Bacteroides thetaiotaomicron DNA alkylation repair protein (BT_1845)

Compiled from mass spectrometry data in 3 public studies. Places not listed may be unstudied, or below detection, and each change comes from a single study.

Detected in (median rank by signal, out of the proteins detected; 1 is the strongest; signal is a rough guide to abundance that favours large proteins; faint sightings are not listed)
- cultured cells (Bacteroides thetaiotaomicron with Agathobacter rectalis)	rank 920 of 2000 (1 study)
- cultured cells	rank 1100 of 2000 (3 studies, 910 to 1300)

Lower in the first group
- ppGpp0 in rokA deletion vs rokA deletion alone [whole cells of Bacteroides thetaiotaomicron VPI-5482]: 1.7-fold (n=5)